**At4g10730, Protein kinase superfamily protein in Arabidopsis thaliana**

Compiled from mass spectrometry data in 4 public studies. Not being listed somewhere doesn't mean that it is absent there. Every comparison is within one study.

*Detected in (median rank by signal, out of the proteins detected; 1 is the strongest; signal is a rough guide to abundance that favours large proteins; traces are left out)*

- seedling: #2500 of 5300 (2 studies, 1900 to 3000)
- whole plant: #4200 of 10000 (1 study)

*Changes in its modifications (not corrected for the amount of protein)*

- S514 phosphorylation (AT4G10730): 3-day-old Arabidopsis thaliana seedlings grown at 28 °C in short days | tot3-2 mutant vs wild type, both at 28 °C | 1.8× lower (n=4)